# UV-B irradiation versus mock treatment in whole Caenorhabditis elegans lin-52(n771) L1 larvae (1 to 339 of 1359)

L1 larvae mutant for lin-52, a subunit of the DREAM transcriptional repressor complex, received 60 mJ/cm2 UV-B or mock treatment and were collected six hours later for label-free proteomics. Loss of DREAM function raises the expression of many DNA-repair genes in somatic cells, and these mutants are more resistant to UV than wild type. UV-B still slows their larval development.

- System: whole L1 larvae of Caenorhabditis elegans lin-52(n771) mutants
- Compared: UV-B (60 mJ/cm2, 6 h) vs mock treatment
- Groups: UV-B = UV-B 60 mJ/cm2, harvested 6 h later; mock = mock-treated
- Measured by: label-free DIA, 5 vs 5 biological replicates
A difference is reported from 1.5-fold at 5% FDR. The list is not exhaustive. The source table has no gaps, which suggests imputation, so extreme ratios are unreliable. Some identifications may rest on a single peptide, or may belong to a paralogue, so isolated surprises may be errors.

Of 5062 proteins tested, 662 were higher and 697 lower in “UV-B” than in “mock”.

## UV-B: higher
gene name	description	fold	same direction in
irg-5	Infection Response protein	350-fold	5/5
CELE_T24A6.7	NADAR domain-containing protein	180-fold	5/5
C27B7.9	INSulin related	140-fold	5/5
CELE_Y58A7A.3	IBR domain-containing protein	91-fold	5/5
ttr-29	TransThyretin-Related family domain	88-fold	5/5
scl-2	SCP-Like extracellular protein	71-fold	5/5
CELE_F19B10.13	Transposase	63-fold	5/5
CELE_F14D7.10	DUF148 domain-containing protein	63-fold	5/5
C10C5.2	F-box domain-containing protein	61-fold	5/5
CELE_Y64H9A.2	Neuropeptide-Like Protein	61-fold	5/5
CELE_F59A7.2	Late embryogenesis abundant protein D-29-like	60-fold	5/5
fbxa-37	F-box A protein	60-fold	5/5
CELE_Y58A7A.4	Uncharacterized protein	54-fold	5/5
irg-2	Protein irg-2	52-fold	5/5
CELE_F13A7.11	Ubiquitinyl hydrolase 1	47-fold	5/5
CELE_Y58A7A.5	Uncharacterized protein	47-fold	5/5
CELE_F09C6.3	Uncharacterized protein	38-fold	5/5
fipr-22	FIP (Fungus-Induced Protein) Related	37-fold	5/5
CELE_K09F6.13	Nuclear receptor domain-containing protein	36-fold	5/5
CELE_Y17G7B.20	BZIP domain-containing protein	34-fold	5/5
fbxa-79	F-box A protein	30-fold	5/5
CELE_T24E12.5	Regulator of Cold-induced Diapause	29-fold	5/5
CELE_F47E1.2	Solute carrier organic anion transporter family member	28-fold	5/5
CELE_T22B7.3	Amidinotransferase	27-fold	5/5
CELE_ZK970.7	SXP/RAL-2 family protein Ani s 5-like cation-binding domain-containing protein	25-fold	5/5
CELE_F13E9.14	SXP/RAL-2 family protein Ani s 5-like cation-binding domain-containing protein	25-fold	5/5
CELE_F08G2.5	WW domain-containing protein	23-fold	5/5
CELE_K03B4.2	HUN domain-containing protein	23-fold	5/5
CELE_T02B11.4	DUF19 domain-containing protein	22-fold	5/5
CELE_Y69A2AL.2	Phospholipase A(2)	22-fold	5/5
C55A1.6	DUF148 domain-containing protein	21-fold	5/5
CELE_R08F11.4	Methyltransferase domain-containing protein	21-fold	5/5
C37A5.5	FIP (Fungus-Induced Protein) Related	21-fold	5/5
fil-1	Fasting Induced Lipase	20-fold	5/5
gadr-6	Protein zer-1 homolog	20-fold	5/5
CELE_K10D11.2	CUB-like domain-containing protein	20-fold	5/5
CELE_F56D2.5	RBR-type E3 ubiquitin transferase	20-fold	5/5
CELE_F36H2.3	Sushi domain-containing protein	19-fold	5/5
exc-13	Excretory canal abnormal exc-13	19-fold	5/5
CELE_F53A2.9	F-box associated domain-containing protein	18-fold	5/5
CELE_T05A7.1	Uncharacterized protein	17-fold	5/5
CD4.8	SPK domain-containing protein	17-fold	5/5
CELE_Y42A5A.3	FMRF-Like Peptide	17-fold	5/5
CELE_F59B1.10	CHK kinase-like domain-containing protein	17-fold	5/5
B0205.13	NADH dehydrogenase [ubiquinone] 1 alpha subcomplex subunit 1	17-fold	5/5
dod-22	Downstream Of DAF-16 (Regulated by DAF-16)	16-fold	5/5
cld-9	Cub (CUB) Like Domain containing protein	16-fold	5/5
CELE_Y67A10A.10	SXP/RAL-2 family protein Ani s 5-like cation-binding domain-containing protein	16-fold	5/5
CELE_K09D9.1	DUF4130 domain-containing protein	15-fold	5/5
CELE_F49F1.7	ShKT domain-containing protein	15-fold	5/5
CELE_T04H1.2	Tr-type G domain-containing protein	15-fold	5/5
CELE_ZK822.4	SXP/RAL-2 family protein Ani s 5-like cation-binding domain-containing protein	14-fold	5/5
clec-7	C-type LECtin	13-fold	5/5
irg-1	Protein irg-1	13-fold	5/5
CELE_Y69A2AR.22	SCP domain-containing protein	13-fold	5/5
cebp-1	CCAAT/enhancer-binding protein homolog 1	13-fold	5/5
oac-20	O-ACyltransferase homolog	12-fold	5/5
CELE_F40F12.9	CCHC-type domain-containing protein	12-fold	5/5
CELE_Y37A1B.7	Apple domain-containing protein	12-fold	5/5
C34H4.1	Amine oxidase	12-fold	5/5
CELE_K04F1.9	TransThyretin-Related family domain	11-fold	5/5
C17H12.8	CUB-like domain-containing protein	11-fold	5/5
CELE_T24B8.5	ShKT domain-containing protein	11-fold	5/5
CELE_Y43F8B.14	SNF2 N-terminal domain-containing protein	10-fold	5/5
fbxa-30	F-box A protein	10-fold	5/5
CELE_K08A2.1	LIn-8 Domain containing	10-fold	5/5
CELE_T05F1.9	F-box associated domain-containing protein	9.9-fold	5/5
pqm-1	Zinc finger transcription factor pqm-1	9.9-fold	5/5
CELE_F54B8.4	Small, acid-soluble spore protein gamma-type	9.8-fold	5/5
C25F9.16	Phage protein	9.2-fold	5/5
catp-3	Cation transporting ATPase	9.1-fold	5/5
C49C3.9	CUB_2 domain-containing protein	9.1-fold	5/5
CELE_F18H3.4	Lebercilin domain-containing protein	8.7-fold	5/5
CELE_Y39H10A.1	Dauer Up-Regulated	8.4-fold	5/5
CELE_F48D6.4	28S ribosomal protein S36, mitochondrial	8.3-fold	5/5
fbxa-105	F-box A protein	8.2-fold	5/5
CELE_Y45F10D.6	Abnormal cell migration protein 18-like fibronectin type I domain-containing protein	8.2-fold	5/5
ugt-24	UDP-glucuronosyltransferase	8.2-fold	5/5
C56A3.4	RING-type domain-containing protein	7.8-fold	4/5
clec-41	C-type LECtin	7.6-fold	5/5
CELE_F17C11.11	Uncharacterized protein	7.5-fold	5/5
clec-67	C-type LECtin	7.4-fold	5/5
clec-187	C-type LECtin	7.3-fold	5/5
CELE_Y41C4A.32	Beta'-coat protein	7.3-fold	5/5
CELE_Y53H1B.2	Slit-like 3 protein	7.3-fold	5/5
CELE_T26C5.4	Secreted protein	7.2-fold	5/5
C49G7.10	Glycosyltransferase family 92 protein	7.2-fold	5/5
CELE_F52E1.14	ZP domain-containing protein	7.2-fold	5/5
snpc-3.4	SNAPc (Small Nuclear RNA Activating Complex) homolog	7.1-fold	5/5
C42D4.1	SXP/RAL-2 family protein Ani s 5-like cation-binding domain-containing protein	6.9-fold	5/5
taf-11.1	TAF (TBP-associated transcription factor) family	6.9-fold	5/5
snx-27	Sorting NeXin	6.7-fold	5/5
C44H9.5	Uncharacterized protein	6.7-fold	5/5
C01G6.4	RING-type domain-containing protein	6.6-fold	5/5
fbxa-3	F-box A protein	6.6-fold	5/5
bgal-2	Beta GALactosidase homolog	6.4-fold	5/5
srw-86	Serpentine Receptor, class W	6.4-fold	5/5
lips-11	LIPaSe related	6.4-fold	4/5
CELE_F14F9.4	IBR domain-containing protein	6.4-fold	5/5
crn-2	Cell death-related nuclease 2	6.3-fold	5/5
CELE_F33G12.2	WD repeat domain-containing protein 83	6.3-fold	5/5
CELE_F38B7.2	CX domain-containing protein	6.2-fold	5/5
C35B1.7	Neuropeptide-Like Protein	6.2-fold	5/5
ttr-26	TransThyretin-Related family domain	6.2-fold	5/5
CELE_F41B5.1	BED-type domain-containing protein	6.1-fold	5/5
irg-4	Infection Response protein	6.1-fold	5/5
CELE_Y45G5AM.3	FBA_2 domain-containing protein	6-fold	5/5
haf-8	HAlF transporter (PGP related)	6-fold	5/5
CELE_Y80D3A.8	Protein-tyrosine-phosphatase	5.9-fold	5/5
CELE_K08D8.4	CUB domain-containing protein	5.9-fold	5/5
C50F4.9	Cocaine- and amphetamine-regulated transcript protein	5.8-fold	5/5
CELE_ZC395.5	Ovule protein	5.8-fold	5/5
CELE_Y111B2A.3	Helicase sen1	5.7-fold	5/5
F47D12.9	Uncharacterized WD repeat-containing protein F47D12.9	5.7-fold	5/5
fbxa-19	F-box A protein	5.6-fold	5/5
fbxa-63	F-box A protein	5.6-fold	5/5
CELE_F53C11.9	TIL domain-containing protein	5.5-fold	5/5
CELE_K08E7.8	Leucine-rich repeat domain-containing protein	5.4-fold	5/5
C30H6.12	BESS domain-containing protein	5.3-fold	5/5
C14C6.5	ShKT domain-containing protein	5.3-fold	5/5
C25F9.11	PH domain-containing protein	5.2-fold	5/5
clec-4	C-type LECtin	5.2-fold	5/5
CELE_F35C11.6	Uncharacterized protein	5.2-fold	5/5
clec-264	C-type LECtin	5.1-fold	5/5
CELE_F21C10.10	3-hydroxyacyl-CoA dehydrogenase NAD binding domain-containing protein	5-fold	5/5
C06B3.6	DUF3444 domain-containing protein	4.9-fold	5/5
glb-7	GLoBin related	4.7-fold	5/5
fbxa-44	F-box A protein	4.6-fold	5/5
CELE_F53F8.4	Domain of unknown function DB domain-containing protein	4.6-fold	5/5
CELE_F53B2.8	Coiled-coil domain-containing protein 86	4.6-fold	5/5
CELE_Y40B10B.1	Vitelline membrane outer layer protein 1	4.4-fold	5/5
sqst-1	SeQueSTosome related	4.4-fold	5/5
CELE_F55G11.4	CUB-like domain-containing protein	4.4-fold	5/5
CELE_R02D3.8	Exonuclease domain-containing protein	4.3-fold	5/5
cgp-1	GTP-binding protein cgp-1	4.3-fold	5/5
haf-7	HAlF transporter (PGP related)	4.3-fold	5/5
fbxc-54	F-box C protein	4.2-fold	5/5
C07G3.10	Fatty-acid and retinol-binding protein 1	4.2-fold	5/5
clec-265	C-type LECtin	4.1-fold	5/5
CELE_F54D5.4	DUF19 domain-containing protein	4.1-fold	5/5
pgp-5	P-GlycoProtein related	4.1-fold	5/5
hpo-6	CUB_2 domain-containing protein	4.1-fold	5/5
CELE_F55G11.8	CUB-like domain-containing protein	4-fold	5/5
clec-85	C-type LECtin	4-fold	5/5
C44C1.6	Neuropeptide-Like Protein	4-fold	5/5
C01B4.7	MFS domain-containing protein	4-fold	5/5
coel-1	Tubulin-specific chaperone cofactor E-like protein	4-fold	5/5
CELE_M01H9.4	Mediator of RNA polymerase II transcription subunit 7	4-fold	5/5
tbb-6	Tubulin beta chain	3.9-fold	5/5
CELE_K07A1.15	Sm domain-containing protein	3.9-fold	5/5
CELE_F35E12.6	CUB-like domain-containing protein	3.9-fold	5/5
C09E7.4	HAT C-terminal dimerisation domain-containing protein	3.9-fold	4/5
tag-349	RBR-type E3 ubiquitin transferase	3.9-fold	5/5
CELE_T28B11.1	F-box domain-containing protein	3.9-fold	5/5
ins-10	INSulin related	3.8-fold	5/5
CELE_R10F2.5	Cytochrome P450	3.7-fold	5/5
CELE_K11H12.4	CUB_2 domain-containing protein	3.7-fold	5/5
C37A5.3	FIP (Fungus-Induced Protein) Related	3.7-fold	5/5
nhr-84	Nuclear Hormone Receptor family	3.7-fold	5/5
CELE_T28A11.16	T20D4.11-like domain-containing protein	3.7-fold	5/5
ugt-26	UDP-glucuronosyltransferase	3.6-fold	5/5
CELE_ZK1055.7	Protein F37C4.5	3.6-fold	5/5
clec-83	C-type LECtin	3.6-fold	5/5
gst-33	Glutathione S-Transferase	3.6-fold	4/5
CELE_ZK1055.6	Protein F37C4.5	3.5-fold	5/5
C27A12.6	RBR-type E3 ubiquitin transferase	3.5-fold	5/5
pvf-1	PDGF/VEGF growth factor related	3.5-fold	5/5
C17B7.12	DUF19 domain-containing protein	3.5-fold	5/5
clec-3	C-type LECtin	3.5-fold	5/5
gst-24	Glutathione S-Transferase	3.5-fold	5/5

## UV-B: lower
gene	name	fold	same direction in
sym-1	SYM-1 protein	520-fold	5/5
col-149	COLlagen	170-fold	5/5
lpr-6	LiPocalin-Related protein	160-fold	5/5
mlt-8	Uncharacterized protein	140-fold	5/5
C09F9.2	EGF-like domain-containing protein	120-fold	5/5
wrt-10	WaRThog (Hedgehog-like family)	86-fold	5/5
ugt-57	UDP-GlucuronosylTransferase	84-fold	5/5
lpr-3	LiPocalin-Related protein	79-fold	4/5
pud-4	Protein Up-regulated in Daf-2(Gf)	75-fold	5/5
lon-1	Protein lon-1	59-fold	5/5
pud-3	5C820	59-fold	5/5
abhd-3.2	Protein abhd-3.2	56-fold	5/5
CELE_F19H8.2	ShKT domain-containing protein	52-fold	5/5
CELE_K10D3.4	BPTI/Kunitz inhibitor domain-containing protein	49-fold	5/5
lips-10	LIPaSe related	46-fold	5/5
lpr-4	LiPocalin-Related protein	41-fold	5/5
C52D10.3	DUF4140 domain-containing protein	41-fold	5/5
mlt-11	Papilin	37-fold	5/5
CELE_F58G6.7	Copper transport protein	26-fold	5/5
fbn-1	EGF-like domain-containing protein	26-fold	5/5
CELE_Y37D8A.3	Abnormal cell migration protein 18-like fibronectin type I domain-containing protein	26-fold	5/5
fat-3	Delta(6)-fatty-acid desaturase fat-3	23-fold	5/5
CELE_R57.2	Domain of unknown function DB domain-containing protein	23-fold	5/5
algn-7	Asparagine Linked Glycosylation (ALG) homolog, Nematode	22-fold	5/5
B0365.9	Chondroitin proteoglycan 4 domain-containing protein	21-fold	5/5
CELE_R07E5.4	Gamma interferon inducible lysosomal thiol reductase	21-fold	5/5
abts-2	Anion transporter ABTS-2	21-fold	5/5
C29E4.15	DUF2189 domain-containing protein	19-fold	5/5
lrp-2	Low-density lipoprotein RecePtor related	19-fold	5/5
CELE_T01G1.4	Ditrans,polycis-polyprenyl diphosphate synthase ((2E,6E)-farnesyl diphosphate specific)	19-fold	5/5
acox-1.3/acox-1.4	Acyl-coenzyme A oxidase acox-1.3	18-fold	5/5
C34F6.10	Fibronectin type-III domain-containing protein	16-fold	5/5
cpt-4	Carnitine Palmitoyl Transferase	16-fold	5/5
CELE_Y59C2A.2	Membralin	15-fold	5/5
C40H1.7	Fungal lipase-type domain-containing protein	13-fold	5/5
oac-46	O-ACyltransferase homolog	13-fold	5/5
col-167	COLlagen	12-fold	5/5
lpr-5	LiPocalin-Related protein	12-fold	5/5
B0334.4	PRELI/MSF1 domain-containing protein	12-fold	4/5
CELE_Y22D7AL.9	Tetratricopeptide repeat protein 7B	12-fold	5/5
CELE_K03H6.2	Fungal lipase-type domain-containing protein	12-fold	5/5
CELE_F49C12.14	DUF19 domain-containing protein	12-fold	5/5
vps-54	Vacuolar protein sorting-associated protein 54	11-fold	5/5
cdh-10	CaDHerin family	11-fold	5/5
CELE_Y39A1A.9	Gamma-tubulin complex component	9.8-fold	5/5
col-166	COLlagen	9.3-fold	5/5
CELE_T05E12.6	CUB-like domain-containing protein	9.2-fold	5/5
imp-1	IntraMembrane Protease (IMPAS) family	8.9-fold	5/5
C53A3.2	Phosphoglycolate phosphatase	8.8-fold	5/5
CELE_ZK418.5	BOS complex subunit TMEM147	8.4-fold	4/5
mus-101	BRCT domain-containing protein	8.3-fold	5/5
CELE_F36A2.3	Malate dehydrogenase	8.3-fold	5/5
C11H1.3	RING-type E3 ubiquitin transferase	8.2-fold	5/5
fat-2	Delta(12) fatty acid desaturase fat-2	8.2-fold	5/5
CELE_T19B10.5	PDZ domain-containing protein	8.1-fold	5/5
best-19	Bestrophin homolog	8-fold	5/5
CELE_T28F3.5	acetyl-CoA carboxylase	8-fold	5/5
cpt-6	Carnitine Palmitoyl Transferase	8-fold	5/5
CELE_K05C4.7	Armadillo repeat-containing protein 1	7.8-fold	5/5
C31B8.7	Glycosyltransferase family 92 protein	7.8-fold	5/5
C53A5.9	Kelch repeat protein	7.4-fold	4/5
CELE_H18N23.2	Protein phosphatase 1 regulatory subunit	7.1-fold	5/5
CELE_Y57G11C.31	Nucleotide-diphospho-sugar transferase domain-containing protein	7-fold	5/5
pod-2	Acetyl-CoA carboxylase	6.5-fold	5/5
dhs-29	DeHydrogenases, Short chain	6.5-fold	5/5
CELE_F53B3.5	Conserved plasma membrane protein	6.4-fold	5/5
pmt-1	Phosphoethanolamine N-methyltransferase 1	6.3-fold	5/5
CELE_Y48G8AL.13	TLC domain-containing protein	6.2-fold	5/5
CELE_W07A12.4	BTB domain-containing protein	6.2-fold	5/5
dpy-6	DumPY: shorter than wild-type	6.1-fold	5/5
C44C1.1	G protein-coupled receptor	6-fold	5/5
hosl-1	Hormone-sensitive lipase	6-fold	5/5
arrd-19	ARRestin Domain protein	5.9-fold	5/5
C05C8.7	mannose-6-phosphate isomerase	5.9-fold	5/5
sft-1	SURF1-like protein	5.9-fold	5/5
CELE_M03F4.6	EB domain-containing protein	5.8-fold	5/5
aat-2	Amino Acid Transporter	5.8-fold	5/5
fbxa-31	F-box A protein	5.7-fold	4/5
aqp-1	AQuaPorin or aquaglyceroporin related	5.4-fold	5/5
tatn-1	Tyrosine aminotransferase	5.4-fold	5/5
noah-2	NOmpA Homolog (Drosophila nompA: no mechanoreceptor potential A)	5.4-fold	5/5
CELE_Y48E1B.8	Nucleotide-diphospho-sugar transferase domain-containing protein	5.2-fold	5/5
C11H1.9	CRAL-TRIO domain-containing protein	5.2-fold	5/5
hbl-1	Hunchback-like protein	5.2-fold	5/5
anmt-3	Amine N-MethylTransferase	5.1-fold	5/5
ptr-4	PaTched Related family	5-fold	5/5
col-117	COLlagen	5-fold	5/5
CELE_M79.2	Phospholipid/glycerol acyltransferase domain-containing protein	5-fold	5/5
pmp-5	Peroxisomal Membrane Protein related	4.9-fold	5/5
pud-1.2	Protein Up-regulated in Daf-2(Gf)	4.8-fold	5/5
rab-37	RAB family	4.7-fold	5/5
C01H6.8	Sensitive to high expression protein 9, mitochondrial	4.6-fold	5/5
col-98	COLlagen	4.6-fold	5/5
ugt-64	UDP-GlucuronosylTransferase	4.6-fold	4/5
cyp-35c1	CYtochrome P450 family	4.6-fold	5/5
CELE_F08F3.4	L-threonine 3-dehydrogenase, mitochondrial	4.6-fold	5/5
aqp-8	AQuaPorin or aquaglyceroporin related	4.5-fold	5/5
kcnl-1	KCNN (Potassium K ChaNNel, calcium activated)-Like	4.4-fold	4/5
noah-1	NOmpA Homolog (Drosophila nompA: no mechanoreceptor potential A)	4.4-fold	5/5
acs-1	Fatty Acid CoA Synthetase family	4.3-fold	5/5
sym-2	RNA-binding protein sym-2	4.3-fold	5/5
CELE_F44G4.3	Uncharacterized protein	4.2-fold	5/5
CELE_F54B11.9	CUB domain-containing protein	4.1-fold	5/5
crm-1	CRiM (Cysteine Rich motor neuron protein) homolog	4.1-fold	5/5
pals-39	Protein containing ALS2cr12 (ALS2CR12) domain	4.1-fold	5/5
CELE_ZK792.1	Acid phosphatase-like protein 2	4-fold	5/5
elo-2	Long chain fatty acid elongase 2	4-fold	5/5
CELE_Y62E10A.13	Phosphoserine phosphatase	4-fold	5/5
C35E7.6	CABIT domain-containing protein	4-fold	5/5
pud-2.1	Protein Up-regulated in Daf-2(Gf)	4-fold	5/5
CELE_F43C11.9	Enhanced Nuclear RnaI (RNAi), T. Duchaine	3.9-fold	5/5
ipla-7	Intracelllar PhosphoLipase A family	3.9-fold	5/5
CELE_K07H8.2	SLC41A/MgtE integral membrane domain-containing protein	3.9-fold	4/5
CELE_H41C03.1	CRAL-TRIO domain-containing protein	3.9-fold	5/5
ubc-26	UBiquitin Conjugating enzyme	3.8-fold	5/5
CELE_D1007.5	TMEM (Human TransMEMbrane protein) homolog	3.8-fold	5/5
clec-1	C-type LECtin	3.8-fold	5/5
ugt-65	UDP-glucuronosyltransferase	3.8-fold	5/5
dnj-2	DnaJ homolog dnj-2	3.8-fold	5/5
CELE_Y82E9BR.22	ATP synthase subunit epsilon	3.7-fold	5/5
casy-1	Calsyntenin-1	3.7-fold	5/5
CELE_F40H3.1	BTB domain-containing protein	3.7-fold	5/5
ptc-1	Protein patched homolog 1	3.6-fold	5/5
acy-3	Adenylyl CYclase	3.6-fold	5/5
C25F9.5	SNF2 N-terminal domain-containing protein	3.6-fold	5/5
CELE_Y38F2AR.9	Protein transport protein Sec61 subunit beta	3.6-fold	5/5
fasn-1	Fatty Acid SyNthase	3.6-fold	5/5
parp-1	Poly [ADP-ribose] polymerase 1	3.5-fold	5/5
C45E5.4	Chondroitin ProteoGlycan	3.5-fold	5/5
fard-1	Fatty acyl-CoA reductase	3.5-fold	5/5
gon-4	GON-4-like protein	3.5-fold	5/5
CELE_F42A10.9	Gamma-glutamylcyclotransferase family protein	3.5-fold	5/5
rab-30	RAB family	3.4-fold	4/5
CELE_DH11.2	F-box domain-containing protein	3.4-fold	5/5
sptl-1	Serine palmitoyltransferase 1	3.4-fold	5/5
CELE_ZC506.1	alpha-1,2-Mannosidase	3.4-fold	5/5
lron-8	ELRR (Extracellular Leucine-Rich Repeat) ONly	3.2-fold	5/5
ugt-21	UDP-glucuronosyltransferase	3.2-fold	5/5
eff-1	EFF-1B	3.2-fold	5/5
mboa-3	Lysophospholipid acyltransferase	3.2-fold	5/5
CELE_Y43C5B.3	SLC (SoLute Carrier) homolog	3.1-fold	5/5
ugt-50	Putative UDP-glucuronosyltransferase ugt-50	3.1-fold	5/5
CELE_Y75B8A.6	CXXC-type domain-containing protein	3.1-fold	5/5
sqt-3	Cuticle collagen 1	3.1-fold	5/5
asp-13	ASpartyl Protease	3.1-fold	5/5
C05D12.3	EGF-like domain-containing protein	3.1-fold	5/5
zipt-20	Zrt (ZRT), Irt-(IRT-) like Protein Transporter	3-fold	5/5
klp-3	Kinesin-like protein klp-3	3-fold	5/5
C09G9.1	GtrA-like protein domain-containing protein	3-fold	5/5
nstp-10	GDP-fucose transporter	3-fold	5/5
elo-1	Long chain fatty acid elongase 1	3-fold	5/5
rnp-8	RNP (RRM RNA binding domain) containing	2.9-fold	5/5
dhcr-24	Delta(24)-sterol reductase homolog dhcr-24	2.9-fold	5/5
acox-1.2/acox-1.1	Acyl-coenzyme A oxidase acox-1.2	2.9-fold	5/5
C03D6.1	Piwi domain-containing protein	2.9-fold	5/5
CELE_F38B6.4	Trifunctional purine biosynthetic protein adenosine-3	2.9-fold	5/5
CELE_T25D3.4	Major facilitator superfamily (MFS) profile domain-containing protein	2.9-fold	5/5
tsp-9	Tetraspanin	2.9-fold	5/5
dapk-1	Death-associated protein kinase dapk-1	2.9-fold	5/5
CELE_Y76A2B.5	Methylmalonic aciduria and homocystinuria type D homolog, mitochondrial	2.8-fold	5/5
CELE_Y7A5A.1	Delta(24)-sterol reductase	2.8-fold	5/5
dpy-11	DumPY: shorter than wild-type	2.8-fold	5/5
inx-1	Innexin	2.8-fold	5/5
CELE_Y73C8B.2	AB hydrolase-1 domain-containing protein	2.8-fold	5/5
pqn-74	Prion-like-(Q/N-rich)-domain-bearing protein	2.8-fold	5/5
nepr-1	Nuclear envelope phosphatase-regulatory subunit 1 homolog	2.8-fold	4/5
CELE_Y38F2AR.3	Complex I assembly factor TIMMDC1, mitochondrial	2.8-fold	5/5
CELE_T21F4.1	Uncharacterized protein	2.8-fold	5/5
CELE_F49H12.5	Thioredoxin domain-containing protein	2.8-fold	5/5

Cuticle and molting proteins dominate the decreases. Examples are sym-1, col-149, the lipocalin-related lpr-3, lpr-4 and lpr-6, mlt-8, mlt-11, lon-1 and wrt-10. This suggests that irradiated larvae lag behind mock larvae in development, so stage differences contribute to the comparison. Among the increases, the infection-response proteins irg-5 and irg-2, a fungus-induced-related protein (fipr-22), F-box proteins and the cell-death-related nuclease crn-2 point to a stress and innate-immune response. The largest folds mostly involve proteins near the detection limit in one group and should be read as on/off changes, not precise ratios.